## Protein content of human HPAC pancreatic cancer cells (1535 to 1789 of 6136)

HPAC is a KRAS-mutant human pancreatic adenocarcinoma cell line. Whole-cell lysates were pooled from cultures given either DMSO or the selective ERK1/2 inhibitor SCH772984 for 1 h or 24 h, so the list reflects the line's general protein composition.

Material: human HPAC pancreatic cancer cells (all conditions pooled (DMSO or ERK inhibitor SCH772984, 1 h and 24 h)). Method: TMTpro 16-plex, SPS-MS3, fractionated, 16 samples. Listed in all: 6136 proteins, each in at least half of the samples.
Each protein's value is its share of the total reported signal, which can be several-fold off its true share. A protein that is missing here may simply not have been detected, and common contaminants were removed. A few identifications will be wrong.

| Rank | Gene name | Accession | Name | Share (ppm) |
| --- | --- | --- | --- | --- |
| 1535 | HDGFL2 | Q7Z4V5 | Hepatoma-derived growth factor-related protein 2 | 100 |
| 1536 | CPSF7 | Q8N684 | Cleavage and polyadenylation specificity factor subunit 7 | 100 |
| 1537 | UHRF1 | Q96T88 | E3 ubiquitin-protein ligase UHRF1 | 100 |
| 1538 | UQCRB | P14927 | Cytochrome b-c1 complex subunit 7 | 100 |
| 1539 | ARFGAP3 | Q9NP61 | ADP-ribosylation factor GTPase-activating protein 3 | 100 |
| 1540 | RPAP3 | Q9H6T3 | RNA polymerase II-associated protein 3 | 100 |
| 1541 | PWP2 | Q15269 | Periodic tryptophan protein 2 homolog | 100 |
| 1542 | AIP | O00170 | AH receptor-interacting protein | 100 |
| 1543 | TXNDC17 | Q9BRA2 | Thioredoxin domain-containing protein 17 | 100 |
| 1544 | LAMP1 | P11279 | Lysosome-associated membrane glycoprotein 1 | 100 |
| 1545 | NDUFA10 | O95299 | NADH dehydrogenase [ubiquinone] 1 alpha subcomplex subunit 10, mitochondrial | 100 |
| 1546 | SNX9 | Q9Y5X1 | Sorting nexin-9 | 100 |
| 1547 | PSMD14 | O00487 | 26S proteasome non-ATPase regulatory subunit 14 | 100 |
| 1548 | YLPM1 | P49750 | YLP motif-containing protein 1 | 100 |
| 1549 | NUP160 | Q12769 | Nuclear pore complex protein Nup160 | 100 |
| 1550 | GOLGA2 | Q08379 | Golgin subfamily A member 2 | 100 |
| 1551 | GALNT3 | Q14435 | Polypeptide N-acetylgalactosaminyltransferase 3 | 100 |
| 1552 | F3 | P13726 | Tissue factor | 100 |
| 1553 | TBCE | Q15813 | Tubulin-specific chaperone E | 100 |
| 1554 | LPCAT1 | Q8NF37 | Lysophosphatidylcholine acyltransferase 1 | 100 |
| 1555 | SH3GLB1 | Q9Y371 | Endophilin-B1 | 100 |
| 1556 | ATAD1 | Q8NBU5 | Outer mitochondrial transmembrane helix translocase | 100 |
| 1557 | DIS3 | Q9Y2L1 | Exosome complex exonuclease RRP44 | 100 |
| 1558 | MLEC | Q14165 | Malectin | 100 |
| 1559 | UFM1 | P61960 | Ubiquitin-fold modifier 1 | 100 |
| 1560 | GRN | P28799 | Progranulin | 100 |
| 1561 | BAX | Q07812 | Apoptosis regulator BAX | 99 |
| 1562 | NUP188 | Q5SRE5 | Nucleoporin NUP188 | 99 |
| 1563 | THUMPD1 | Q9NXG2 | THUMP domain-containing protein 1 | 99 |
| 1564 | MRPS9 | P82933 | Small ribosomal subunit protein uS9m | 99 |
| 1565 | CUL1 | Q13616 | Cullin-1 | 99 |
| 1566 | MRPL44 | Q9H9J2 | Large ribosomal subunit protein mL44 | 99 |
| 1567 | MRPL15 | Q9P015 | Large ribosomal subunit protein uL15m | 99 |
| 1568 | BMS1 | Q14692 | Ribosome biogenesis protein BMS1 homolog | 99 |
| 1569 | MON2 | Q7Z3U7 | Protein MON2 homolog | 99 |
| 1570 | AP1G1 | O43747 | AP-1 complex subunit gamma-1 | 99 |
| 1571 | CNPY2 | Q9Y2B0 | Protein canopy homolog 2 | 99 |
| 1572 | PTPN6 | P29350 | Tyrosine-protein phosphatase non-receptor type 6 | 99 |
| 1573 | STAT6 | P42226 | Signal transducer and activator of transcription 6 | 99 |
| 1574 | RIGI | O95786 | Antiviral innate immune response receptor RIG-I | 98 |
| 1575 | NCOR2 | Q9Y618 | Nuclear receptor corepressor 2 | 98 |
| 1576 | TBC1D2 | Q9BYX2 | TBC1 domain family member 2A | 98 |
| 1577 | DCPS | Q96C86 | m7GpppX diphosphatase | 98 |
| 1578 | HEXA | P06865 | Beta-hexosaminidase subunit alpha | 98 |
| 1579 | NDUFB6 | O95139 | NADH dehydrogenase [ubiquinone] 1 beta subcomplex subunit 6 | 98 |
| 1580 | WDR3 | Q9UNX4 | WD repeat-containing protein 3 | 98 |
| 1581 | CSNK2B | P67870 | Casein kinase II subunit beta | 98 |
| 1582 | TBL3 | Q12788 | Transducin beta-like protein 3 | 98 |
| 1583 | RPA3 | P35244 | Replication protein A 14 kDa subunit | 97 |
| 1584 | FKBP9 | O95302 | Peptidyl-prolyl cis-trans isomerase FKBP9 | 97 |
| 1585 | SAP18 | O00422 | Histone deacetylase complex subunit SAP18 | 97 |
| 1586 | HSD17B11 | Q8NBQ5 | Estradiol 17-beta-dehydrogenase 11 | 97 |
| 1587 | IDH3B | O43837 | Isocitrate dehydrogenase [NAD] subunit beta, mitochondrial | 97 |
| 1588 | FRYL | O94915 | Protein furry homolog-like | 97 |
| 1589 | OGA | O60502 | Protein O-GlcNAcase | 97 |
| 1590 | VPS29 | Q9UBQ0 | Vacuolar protein sorting-associated protein 29 | 97 |
| 1591 | PMPCA | Q10713 | Mitochondrial-processing peptidase subunit alpha | 97 |
| 1592 | STXBP2 | Q15833 | Syntaxin-binding protein 2 | 97 |
| 1593 | KIF4A | O95239 | Chromosome-associated kinesin KIF4A | 96 |
| 1594 | CSTF2T | Q9H0L4 | Cleavage stimulation factor subunit 2 tau variant | 96 |
| 1595 | TOR1AIP1 | Q5JTV8 | Torsin-1A-interacting protein 1 | 96 |
| 1596 | NUFIP2 | Q7Z417 | FMR1-interacting protein NUFIP2 | 96 |
| 1597 | COX4I1 | P13073 | Cytochrome c oxidase subunit 4 isoform 1, mitochondrial | 96 |
| 1598 | TBCA | O75347 | Tubulin-specific chaperone A | 96 |
| 1599 | TRIP12 | Q14669 | E3 ubiquitin-protein ligase TRIP12 | 96 |
| 1600 | EIF3J | O75822 | Eukaryotic translation initiation factor 3 subunit J | 96 |
| 1601 | XYLB | O75191 | Xylulose kinase | 96 |
| 1602 | TSG101 | Q99816 | Tumor susceptibility gene 101 protein | 96 |
| 1603 | NXF1 | Q9UBU9 | Nuclear RNA export factor 1 | 96 |
| 1604 | POLDIP3 | Q9BY77 | Polymerase delta-interacting protein 3 | 95 |
| 1605 | EML2 | O95834 | Echinoderm microtubule-associated protein-like 2 | 95 |
| 1606 | HINT2 | Q9BX68 | Adenosine 5'-monophosphoramidase HINT2 | 95 |
| 1607 | OGT | O15294 | UDP-N-acetylglucosamine--peptide N-acetylglucosaminyltransferase 110 kDa subunit | 95 |
| 1608 | TGOLN2 | O43493 | Trans-Golgi network integral membrane protein 2 | 95 |
| 1609 | ARHGEF7 | Q14155 | Rho guanine nucleotide exchange factor 7 | 95 |
| 1610 | FANCI | Q9NVI1 | Fanconi anemia group I protein | 95 |
| 1611 | KPNA1 | P52294 | Importin subunit alpha-5 | 95 |
| 1612 | REXO2 | Q9Y3B8 | Oligoribonuclease, mitochondrial | 95 |
| 1613 | EXOC3 | O60645 | Exocyst complex component 3 | 95 |
| 1614 | GRB2 | P62993 | Growth factor receptor-bound protein 2 | 95 |
| 1615 | MRPS22 | P82650 | Small ribosomal subunit protein mS22 | 95 |
| 1616 | HM13 | Q8TCT9 | Signal peptide peptidase | 95 |
| 1617 | LEMD3 | Q9Y2U8 | Inner nuclear membrane protein Man1 | 95 |
| 1618 | SLFN5 | Q08AF3 | Schlafen family member 5 | 95 |
| 1619 | ARPC5 | O15511 | Actin-related protein 2/3 complex subunit 5 | 94 |
| 1620 | SEC61A1 | P61619 | Protein transport protein Sec61 subunit alpha isoform 1 | 94 |
| 1621 | ARHGAP29 | Q52LW3 | Rho GTPase-activating protein 29 | 94 |
| 1622 | PARP4 | Q9UKK3 | Protein mono-ADP-ribosyltransferase PARP4 | 94 |
| 1623 | NT5E | P21589 | 5'-nucleotidase | 94 |
| 1624 | TIMP3 | P35625 | Metalloproteinase inhibitor 3 | 94 |
| 1625 | XPO5 | Q9HAV4 | Exportin-5 | 94 |
| 1626 | RAB6A | P20340 | Ras-related protein Rab-6A | 94 |
| 1627 | CAMK2G | Q13555 | Calcium/calmodulin-dependent protein kinase type II subunit gamma | 94 |
| 1628 | CNOT10 | Q9H9A5 | CCR4-NOT transcription complex subunit 10 | 94 |
| 1629 | ACSL4 | O60488 | Long-chain-fatty-acid--CoA ligase 4 | 94 |
| 1630 | STK39 | Q9UEW8 | STE20/SPS1-related proline-alanine-rich protein kinase | 94 |
| 1631 | COPS4 | Q9BT78 | COP9 signalosome complex subunit 4 | 94 |
| 1632 | NDUFA5 | Q16718 | NADH dehydrogenase [ubiquinone] 1 alpha subcomplex subunit 5 | 94 |
| 1633 | UBAP2 | Q5T6F2 | Ubiquitin-associated protein 2 | 94 |
| 1634 | SARNP | P82979 | SAP domain-containing ribonucleoprotein | 94 |
| 1635 | CEBPZ | Q03701 | CCAAT/enhancer-binding protein zeta | 93 |
| 1636 | ALDH1B1 | P30837 | Aldehyde dehydrogenase X, mitochondrial | 93 |
| 1637 | DERA | Q9Y315 | Deoxyribose-phosphate aldolase | 93 |
| 1638 | SWAP70 | Q9UH65 | Switch-associated protein 70 | 93 |
| 1639 | STAU2 | Q9NUL3 | Double-stranded RNA-binding protein Staufen homolog 2 | 93 |
| 1640 | MRPS27 | Q92552 | Small ribosomal subunit protein mS27 | 93 |
| 1641 | UCHL3 | P15374 | Ubiquitin carboxyl-terminal hydrolase isozyme L3 | 93 |
| 1642 | COX6B1 | P14854 | Cytochrome c oxidase subunit 6B1 | 93 |
| 1643 | CNOT9 | Q92600 | CCR4-NOT transcription complex subunit 9 | 93 |
| 1644 | IDH3A | P50213 | Isocitrate dehydrogenase [NAD] subunit alpha, mitochondrial | 93 |
| 1645 | P4HA1 | P13674 | Prolyl 4-hydroxylase subunit alpha-1 | 92 |
| 1646 | PIP4K2C | Q8TBX8 | Phosphatidylinositol 5-phosphate 4-kinase type-2 gamma | 92 |
| 1647 | RBM28 | Q9NW13 | RNA-binding protein 28 | 92 |
| 1648 | SACM1L | Q9NTJ5 | Phosphatidylinositol-3-phosphatase SAC1 | 92 |
| 1649 | ATG3 | Q9NT62 | Ubiquitin-like-conjugating enzyme ATG3 | 92 |
| 1650 | ARFGEF2 | Q9Y6D5 | Brefeldin A-inhibited guanine nucleotide-exchange protein 2 | 92 |
| 1651 | AKAP9 | Q99996 | A-kinase anchor protein 9 | 92 |
| 1652 | CTSC | P53634 | Dipeptidyl peptidase 1 | 92 |
| 1653 | CELF1 | Q92879 | CUGBP Elav-like family member 1 | 92 |
| 1654 | YKT6 | O15498 | Synaptobrevin homolog YKT6 | 92 |
| 1655 | FNDC3B | Q53EP0 | Fibronectin type III domain-containing protein 3B | 91 |
| 1656 | USP10 | Q14694 | Ubiquitin carboxyl-terminal hydrolase 10 | 91 |
| 1657 | HMGN2 | P05204 | Non-histone chromosomal protein HMG-17 | 91 |
| 1658 | MRPL47 | Q9HD33 | Large ribosomal subunit protein uL29m | 91 |
| 1659 | CDK5 | Q00535 | Cyclin-dependent kinase 5 | 91 |
| 1660 | G3BP2 | Q9UN86 | Ras GTPase-activating protein-binding protein 2 | 91 |
| 1661 | QNG1 | Q5T6V5 | Queuosine 5'-phosphate N-glycosylase/hydrolase | 91 |
| 1662 | GGH | Q92820 | Gamma-glutamyl hydrolase | 91 |
| 1663 | FAHD2A/FAHD2B | Q96GK7 | Oxaloacetate tautomerase FAHD2A, mitochondrial | 91 |
| 1664 | SNW1 | Q13573 | SNW domain-containing protein 1 | 91 |
| 1665 | AHCTF1 | Q8WYP5 | Protein ELYS | 91 |
| 1666 | NOP14 | P78316 | Nucleolar protein 14 | 90 |
| 1667 | APLP2 | Q06481 | Amyloid beta precursor like protein 2 | 90 |
| 1668 | RAB10 | P61026 | Ras-related protein Rab-10 | 90 |
| 1669 | RANBP3 | Q9H6Z4 | Ran-binding protein 3 | 90 |
| 1670 | SF3A2 | Q15428 | Splicing factor 3A subunit 2 | 90 |
| 1671 | PTPRF | P10586 | Receptor-type tyrosine-protein phosphatase F | 90 |
| 1672 | PRPF40A | O75400 | Pre-mRNA-processing factor 40 homolog A | 90 |
| 1673 | CYC1 | P08574 | Cytochrome c1, heme protein, mitochondrial | 90 |
| 1674 | USP15 | Q9Y4E8 | Ubiquitin carboxyl-terminal hydrolase 15 | 90 |
| 1675 | COPZ1 | P61923 | Coatomer subunit zeta-1 | 90 |
| 1676 | ALYREF | Q86V81 | THO complex subunit 4 | 90 |
| 1677 | DNPEP | Q9ULA0 | Aspartyl aminopeptidase | 90 |
| 1678 | PBK | Q96KB5 | Lymphokine-activated killer T-cell-originated protein kinase | 90 |
| 1679 | HPRT1 | P00492 | Hypoxanthine-guanine phosphoribosyltransferase | 89 |
| 1680 | HACD3 | Q9P035 | Very-long-chain (3R)-3-hydroxyacyl-CoA dehydratase 3 | 89 |
| 1681 | ARPC5L | Q9BPX5 | Actin-related protein 2/3 complex subunit 5-like protein | 89 |
| 1682 | EBNA1BP2 | Q99848 | Probable rRNA-processing protein EBP2 | 89 |
| 1683 | KNTC1 | P50748 | Kinetochore-associated protein 1 | 89 |
| 1684 | VAMP8 | Q9BV40 | Vesicle-associated membrane protein 8 | 89 |
| 1685 | UPF2 | Q9HAU5 | Regulator of nonsense transcripts 2 | 89 |
| 1686 | POFUT1 | Q9H488 | GDP-fucose protein O-fucosyltransferase 1 | 89 |
| 1687 | CIP2A | Q8TCG1 | Protein CIP2A | 89 |
| 1688 | ATP6V1E1 | P36543 | V-type proton ATPase subunit E 1 | 89 |
| 1689 | MSLN | Q13421 | Mesothelin | 89 |
| 1690 | CLIP1 | P30622 | CAP-Gly domain-containing linker protein 1 | 89 |
| 1691 | KIAA1671 | Q9BY89 | Uncharacterized protein KIAA1671 | 88 |
| 1692 | DDX39A | O00148 | ATP-dependent RNA helicase DDX39A | 88 |
| 1693 | PRRC2A | P48634 | Protein PRRC2A | 88 |
| 1694 | CHCHD3 | Q9NX63 | MICOS complex subunit MIC19 | 88 |
| 1695 | MEPCE | Q7L2J0 | 7SK snRNA methylphosphate capping enzyme | 88 |
| 1696 | NFKB1 | P19838 | Nuclear factor NF-kappa-B p105 subunit | 88 |
| 1697 | SRPRA | P08240 | Signal recognition particle receptor subunit alpha | 88 |
| 1698 | CLASP1 | Q7Z460 | CLIP-associating protein 1 | 88 |
| 1699 | GSK3B | P49841 | Glycogen synthase kinase-3 beta | 88 |
| 1700 | C11orf54 | Q9H0W9 | Ester hydrolase C11orf54 | 88 |
| 1701 | ILVBL | A1L0T0 | 2-hydroxyacyl-CoA lyase 2 | 88 |
| 1702 | BCAS2 | O75934 | Pre-mRNA-splicing factor SPF27 | 88 |
| 1703 | U2SURP | O15042 | U2 snRNP-associated SURP motif-containing protein | 87 |
| 1704 | UBE2Z | Q9H832 | Ubiquitin-conjugating enzyme E2 Z | 87 |
| 1705 | IK | Q13123 | Protein Red | 87 |
| 1706 | ACOT9 | Q9Y305 | Acyl-coenzyme A thioesterase 9, mitochondrial | 87 |
| 1707 | AKAP1 | Q92667 | A-kinase anchor protein 1, mitochondrial | 87 |
| 1708 | PBRM1 | Q86U86 | Protein polybromo-1 | 87 |
| 1709 | RBM26 | Q5T8P6 | RNA-binding protein 26 | 87 |
| 1710 | SLMAP | Q14BN4 | Sarcolemmal membrane-associated protein | 87 |
| 1711 | SIN3A | Q96ST3 | Paired amphipathic helix protein Sin3a | 87 |
| 1712 | MST1R | Q04912 | Macrophage-stimulating protein receptor | 86 |
| 1713 | EXOC8 | Q8IYI6 | Exocyst complex component 8 | 86 |
| 1714 | STAG2 | Q8N3U4 | Cohesin subunit SA-2 | 86 |
| 1715 | CPT1A | P50416 | Carnitine O-palmitoyltransferase 1, liver isoform | 86 |
| 1716 | HNRNPLL | Q8WVV9 | Heterogeneous nuclear ribonucleoprotein L-like | 86 |
| 1717 | TSPAN13 | O95857 | Tetraspanin-13 | 86 |
| 1718 | DNTTIP2 | Q5QJE6 | Deoxynucleotidyltransferase terminal-interacting protein 2 | 86 |
| 1719 | SQLE | Q14534 | Squalene monooxygenase | 85 |
| 1720 | TOMM34 | Q15785 | Mitochondrial import receptor subunit TOM34 | 85 |
| 1721 | SIRT5 | Q9NXA8 | NAD-dependent protein deacylase sirtuin-5, mitochondrial | 85 |
| 1722 | SNX5 | Q9Y5X3 | Sorting nexin-5 | 85 |
| 1723 | UBE3A | Q05086 | Ubiquitin-protein ligase E3A | 85 |
| 1724 | PEG10 | Q86TG7 | Retrotransposon-derived protein PEG10 | 85 |
| 1725 | SMARCC1 | Q92922 | SWI/SNF complex subunit SMARCC1 | 85 |
| 1726 | ATL2 | Q8NHH9 | Atlastin-2 | 85 |
| 1727 | ACBD3 | Q9H3P7 | Golgi resident protein GCP60 | 85 |
| 1728 | NAA50 | Q9GZZ1 | N-alpha-acetyltransferase 50 | 85 |
| 1729 | CPSF4 | O95639 | Cleavage and polyadenylation specificity factor subunit 4 | 85 |
| 1730 | MCCC1 | Q96RQ3 | Methylcrotonoyl-CoA carboxylase subunit alpha, mitochondrial | 85 |
| 1731 | ARMT1 | Q9H993 | Damage-control phosphatase ARMT1 | 85 |
| 1732 | IVD | P26440 | Isovaleryl-CoA dehydrogenase, mitochondrial | 85 |
| 1733 | SCYL2 | Q6P3W7 | SCY1-like protein 2 | 85 |
| 1734 | CPT2 | P23786 | Carnitine O-palmitoyltransferase 2, mitochondrial | 85 |
| 1735 | UBA3 | Q8TBC4 | NEDD8-activating enzyme E1 catalytic subunit | 84 |
| 1736 | PARP14 | Q460N5 | Protein mono-ADP-ribosyltransferase PARP14 | 84 |
| 1737 | RAE1 | P78406 | mRNA export factor RAE1 | 84 |
| 1738 | PES1 | O00541 | Pescadillo homolog | 84 |
| 1739 | FBXO2 | Q9UK22 | F-box only protein 2 | 84 |
| 1740 | MANBA | O00462 | Beta-mannosidase | 84 |
| 1741 | RALA | P11233 | Ras-related protein Ral-A | 84 |
| 1742 | PSMB2 | P49721 | Proteasome subunit beta type-2 | 84 |
| 1743 | CHD3 | Q12873 | Chromodomain-helicase-DNA-binding protein 3 | 84 |
| 1744 | SEH1L | Q96EE3 | Nucleoporin SEH1 | 84 |
| 1745 | ARHGAP5 | Q13017 | Rho GTPase-activating protein 5 | 84 |
| 1746 | TMEM214 | Q6NUQ4 | Transmembrane protein 214 | 84 |
| 1747 | CUL5 | Q93034 | Cullin-5 | 84 |
| 1748 | DIP2B | Q9P265 | Disco-interacting protein 2 homolog B | 84 |
| 1749 | CTSB | P07858 | Cathepsin B | 84 |
| 1750 | UBXN1 | Q04323 | UBX domain-containing protein 1 | 84 |
| 1751 | SARS2 | Q9NP81 | Serine--tRNA ligase, mitochondrial | 84 |
| 1752 | TAX1BP1 | Q86VP1 | Tax1-binding protein 1 | 84 |
| 1753 | DNAJC10 | Q8IXB1 | DnaJ homolog subfamily C member 10 | 84 |
| 1754 | PTK2B | Q14289 | Protein-tyrosine kinase 2-beta | 84 |
| 1755 | STXBP3 | O00186 | Syntaxin-binding protein 3 | 84 |
| 1756 | UBE4A | Q14139 | Ubiquitin conjugation factor E4 A | 83 |
| 1757 | GCSH | P23434 | Glycine cleavage system H protein, mitochondrial | 83 |
| 1758 | CAT | P04040 | Catalase | 83 |
| 1759 | PPP6C | O00743 | Serine/threonine-protein phosphatase 6 catalytic subunit | 83 |
| 1760 | DNAJC11 | Q9NVH1 | DnaJ homolog subfamily C member 11 | 83 |
| 1761 | RPL35 | P42766 | Large ribosomal subunit protein uL29 | 83 |
| 1762 | FKBP15 | Q5T1M5 | FK506-binding protein 15 | 83 |
| 1763 | VPS37B | Q9H9H4 | Vacuolar protein sorting-associated protein 37B | 83 |
| 1764 | RTCA | O00442 | RNA 3'-terminal phosphate cyclase | 83 |
| 1765 | DPP9 | Q86TI2 | Dipeptidyl peptidase 9 | 83 |
| 1766 | GRPEL1 | Q9HAV7 | GrpE protein homolog 1, mitochondrial | 83 |
| 1767 | EDC4 | Q6P2E9 | Enhancer of mRNA-decapping protein 4 | 83 |
| 1768 | NELFA | Q9H3P2 | Negative elongation factor A | 82 |
| 1769 | SKP1 | P63208 | S-phase kinase-associated protein 1 | 82 |
| 1770 | SPCS2 | Q15005 | Signal peptidase complex subunit 2 | 82 |
| 1771 | EIF4E2 | O60573 | Eukaryotic translation initiation factor 4E type 2 | 82 |
| 1772 | TMED2 | Q15363 | Transmembrane emp24 domain-containing protein 2 | 82 |
| 1773 | MCMBP | Q9BTE3 | Mini-chromosome maintenance complex-binding protein | 82 |
| 1774 | PIR | O00625 | Pirin | 82 |
| 1775 | ATAD3A | Q9NVI7 | ATPase family AAA domain-containing protein 3A | 82 |
| 1776 | IRGQ | Q8WZA9 | Immunity-related GTPase family Q protein | 82 |
| 1777 | RABGGTA | Q92696 | Geranylgeranyl transferase type-2 subunit alpha | 82 |
| 1778 | TRAF2 | Q12933 | TNF receptor-associated factor 2 | 82 |
| 1779 | PPP1R13L | Q8WUF5 | RelA-associated inhibitor | 82 |
| 1780 | LAMA5 | O15230 | Laminin subunit alpha-5 | 82 |
| 1781 | NDC1 | Q9BTX1 | Nucleoporin NDC1 | 82 |
| 1782 | IFIT1 | P09914 | Antiviral innate immune response effector IFIT1 | 82 |
| 1783 | WDR4 | P57081 | tRNA (guanine-N(7)-)-methyltransferase non-catalytic subunit WDR4 | 82 |
| 1784 | MPRIP | Q6WCQ1 | Myosin phosphatase Rho-interacting protein | 82 |
| 1785 | EHBP1L1 | Q8N3D4 | EH domain-binding protein 1-like protein 1 | 82 |
| 1786 | MRPL49 | Q13405 | Large ribosomal subunit protein mL49 | 81 |
| 1787 | LARS2 | Q15031 | Leucine--tRNA ligase, mitochondrial | 81 |
| 1788 | GYS1 | P13807 | Glycogen [starch] synthase, muscle | 81 |
| 1789 | HIP1R | O75146 | Huntingtin-interacting protein 1-related protein | 81 |